== 5572968 (40S ribosomal protein S2) in Aedes aegypti ==

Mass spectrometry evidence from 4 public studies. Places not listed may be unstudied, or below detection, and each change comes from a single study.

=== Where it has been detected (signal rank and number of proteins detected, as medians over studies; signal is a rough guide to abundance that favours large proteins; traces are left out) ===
- midgut; no. 87 of 2900 (1 study)
- embryo (Aedes aegypti with Wolbachia pipientis); no. 74 of 1000 (1 study)
- larva; no. 100 of 860 (1 study)
- Aag-2 cells; no. 140 of 1400 (1 study)
- Aag-2 cells (Aedes aegypti with Chikungunya virus); no. 230 of 1300 (1 study)
- testis (Aedes aegypti with Wolbachia pipientis); no. 380 of 2400 (1 study)
- adult female; no. 190 of 450 (1 study)

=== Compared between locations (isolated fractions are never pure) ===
- early embryo vs testis [Aedes aegypti]: 2.5x higher (n=3)